**Homo sapiens CPNE4 Copine-4**

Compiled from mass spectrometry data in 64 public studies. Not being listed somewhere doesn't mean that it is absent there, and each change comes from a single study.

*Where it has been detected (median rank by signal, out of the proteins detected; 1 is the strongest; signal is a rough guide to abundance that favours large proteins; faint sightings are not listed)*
• pluripotent stem cells [#320 of 5600 (1 study)]
• CD4+CCR6+ T cells [#620 of 5000 (1 study)]
• appendix [#480 of 2000 (1 study)]
• medulla oblongata [#820 of 2900 (1 study)]
• Ewing sarcoma cells [#1300 of 7300 (1 study)]
• adrenal gland [#930 of 3600 (1 study)]
• parietal cortex [#1000 of 3700 (1 study)]
• chorionic villi [#650 of 1500 (1 study)]
• occipital cortex [#1100 of 3800 (1 study)]
• seminal vesicle [#760 of 1800 (1 study)]
• temporal lobe [#1100 of 3800 (1 study)]
• thyroid [#850 of 2200 (1 study)]
• prefrontal cortex [#1800 of 8500 (1 study)]
• white matter [#1700 of 6900 (1 study)]
• tonsil [#960 of 2200 (1 study)]
• hCMEC/D3 cells [#1300 of 3200 (1 study)]
• hippocampus [#1500 of 4100 (4 studies, 970 to 2000)]
• medulloblastoma [#2100 of 8200 (1 study)]
• medulloblastoma tumor [#2100 of 8300 (1 study)]
• brain [#1600 of 4300 (2 studies, 1100 to 2100)]
• perirhinal cortex [#1800 of 4900 (1 study)]
• cerebral cortex [#2000 of 5600 (3 studies, 1900 to 2200)]
• premotor cortex [#1600 of 3700 (1 study)]
• CA1 region of hippocampus [#1900 of 5300 (1 study)]
• frontal cortex [#1700 of 3900 (4 studies, 840 to 2000)]
• endometrium [#1700 of 4000 (1 study)]
• placenta [#1300 of 2500 (1 study)]
• iPSC-derived astrocytes (Homo sapiens with JC polyomavirus) [#2300 of 7600 (1 study)]
• prostate [#1400 of 2500 (1 study)]
• anus [#1600 of 2600 (1 study)]
• cortical organoids [#2400 of 5500 (2 studies, 1600 to 3100)]
• iPSC-derived cortical neurons [#2200 of 4600 (1 study)]
• entorhinal cortex [#2200 of 4800 (1 study)]
• midbrain organoids [#1600 of 2500 (1 study)]
• temporal cortex [#2500 of 5300 (1 study)]
• dorsolateral prefrontal cortex [#1800 of 2800 (1 study)]
• sperm [#2900 of 6800 (2 studies, 1200 to 4600)]
• dentate gyrus [#2500 of 4900 (1 study)]
• middle temporal gyrus [#2100 of 3200 (1 study)]
• sensorimotor cortex [#2200 of 3200 (1 study)]
• iPSC-derived dopaminergic neurons [#3700 of 8800 (1 study)]
• cerebral organoids [#3500 of 6100 (3 studies, 2600 to 5200)]
• substantia nigra [#3300 of 5200 (1 study)]
• induced neurons [#4300 of 8700 (2 studies, 4200 to 4300)]
• LGG275 astrocytoma cells [#3300 of 5300 (1 study)]
• iPSC-derived neurons [#4400 of 7500 (2 studies, 4200 to 4500)]
• SH-SY5Y cells [#4600 of 7500 (1 study)]
• BE(2)-C cells [#4700 of 7400 (1 study)]
• 22Rv1 cells [#4700 of 7300 (1 study)]
• Calu-3 cells (Homo sapiens with Severe acute respiratory syndrome coronavirus 2) [#4800 of 7500 (2 studies, 4700 to 5000)]
• iPSC-derived neural cells [#5600 of 8300 (1 study)]

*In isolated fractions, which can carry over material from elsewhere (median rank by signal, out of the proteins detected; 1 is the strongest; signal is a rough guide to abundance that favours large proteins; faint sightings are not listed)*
• brain, extracellular vesicles [#570 of 2400 (2 studies, 390 to 740)]
• brain white matter, myelin [#1000 of 4600 (1 study)]
• angular gyrus, sarkosyl-insoluble fraction [#1700 of 7500 (1 study)]

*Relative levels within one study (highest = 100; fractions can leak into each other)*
• LCC2 cells 100, SK-BR-3 cells 51, HCC1187 cells 43, MCF7 cells 41, down to HCC1569 cells 23

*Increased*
• primary human brain astrocytes cultured from healthy cortical tissue; SARS-CoV-2 infection vs mock: 1.3-fold (n=3)
• 10-week cortical organoids differentiated from human induced pluripotent stem cells vs human induced pluripotent stem cells (UCLiOO017-A-1 line); cortical organoids (IDMA medium) vs undifferentiated iPSCs: quantified only in IDMA organoid (n=3)
• 10-week cortical organoids differentiated from human induced pluripotent stem cells vs human induced pluripotent stem cells (UCLiOO017-A-1 line); cortical organoids (BrainPhys medium) vs undifferentiated iPSCs: quantified only in BrainPhys organoid (n=3)
• human EW-7 Ewing sarcoma cells with doxycycline-inducible EWSR1-FLI1 shRNA; doxycycline-induced EWSR1-FLI1 knockdown vs untreated: 1.5-fold (n=3)
• human GSC456 glioblastoma stem cells; YRDC knockdown vs control knockdown, both in high threonine medium: 1.4-fold (n=4)
• human hiPSC-derived Ngn2-induced neurons vs human hiPSCs; Ngn2-induced neurons (18 days) vs hiPSCs: 39-fold (n=2)
• human iPSC-derived cells carrying doxycycline-inducible NGN2, cultured feeder-free; day 7 of neuronal induction vs undifferentiated iPSCs: quantified only in Day 7 neurons (n=3)
• human iPSC-derived cells carrying doxycycline-inducible NGN2, cultured feeder-free; day 14 of neuronal induction vs undifferentiated iPSCs: quantified only in Day 14 neurons (n=3)
• human KOLF2.1J iPSCs differentiated into neurons in culture; day 14 of neuronal differentiation vs undifferentiated iPSCs: 620-fold (n=5)
• human KOLF2.1J iPSCs differentiated into neurons in culture; day 21 of neuronal differentiation vs undifferentiated iPSCs: 3300-fold (n=5)
• human KOLF2.1J iPSCs differentiated into neurons in culture; day 28 of neuronal differentiation vs undifferentiated iPSCs: 5300-fold (n=5)
• human ReNcell neural stem cells differentiated into neurons; day 18 vs day 0 of neuronal induction, 2D culture: 2.8-fold (n=2)
• human ReNcell neural stem cells differentiated into neurons; day 8 vs day 0 of neuronal induction, 3D culture: 1.6-fold (n=2)
• human ReNcell neural stem cells differentiated into neurons; day 18 vs day 0 of neuronal induction, 3D culture: 2.3-fold (n=2)
• human SH-SY5Y neuroblastoma cells; differentiated vs undifferentiated, wild type: quantified only in Diff WT (n=3)
• human U1 promonocytic cells latently infected with HIV-1; prostratin vs untreated: 2.2-fold (n=3)
• human U1 promonocytic cells latently infected with HIV-1; DON vs untreated: 1.9-fold (n=3)
• human U1 promonocytic cells latently infected with HIV-1; DON plus prostratin vs untreated: 1.8-fold (n=3)
• human U937 promonocytic cells; DON vs untreated: 1.8-fold (n=3)
• human U937 promonocytic cells; DON plus prostratin vs untreated: 1.8-fold (n=3)

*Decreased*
• human Calu-3 lung adenocarcinoma cells; alpha variant SARS-CoV-2 (7 days) vs not infected: 1.3-fold (n=3)
• human CHLA-10 Ewing sarcoma cells with doxycycline-inducible EWSR1-FLI1 shRNA; doxycycline-induced EWSR1-FLI1 knockdown vs untreated: 1.6-fold (n=3)
• human neural stem cells differentiated in culture for 14 days vs human neural stem cells in culture; 14 days of differentiation (PBS) vs undifferentiated: 2.1-fold (n=3)
• human EW-3 Ewing sarcoma cells with doxycycline-inducible EWSR1-ERG shRNA; doxycycline-induced EWSR1-ERG knockdown vs untreated: 1.9-fold (n=3)
• serum-free culture medium of human MDA-MB-231 breast cancer cells; palbociclib (7 days) vs DMSO: 1.6-fold (n=3)
• hSYN1::dTomato-positive cells FACS-sorted from telencephalic organoids grown from human H9 dual reporter stem cells; day 120 vs day 40 in hSYN1::dTomato+ neurons: 4.6-fold (n=3)
• human SK-ES-1 Ewing sarcoma cells with doxycycline-inducible EWSR1-FLI1 shRNA; doxycycline-induced EWSR1-FLI1 knockdown vs untreated: 1.9-fold (n=3)

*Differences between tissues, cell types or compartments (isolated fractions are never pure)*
• extracellular vesicles isolated by density gradient from postmortem brain tissue of individuals with Alzheimer's disease; density fraction 4 (endo-lysosomal-enriched EVs) vs fraction 1 (plasma membrane-enriched EVs): 2-fold lower (n=8)
• extracellular vesicles isolated by density gradient from postmortem brain tissue of individuals with Alzheimer's disease; density fraction 8 vs fraction 1: 1.9-fold lower (n=5)
• cortical brain tissue of healthy adult humans; isolated cerebral vessels vs bulk cortical tissue: 5.6-fold lower (n=4)

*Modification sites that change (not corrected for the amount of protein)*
• Y8 phosphorylation (Q96A23): human ML-1 cells; 10% serum (10 min) vs untreated: 6.2-fold lower (n=4)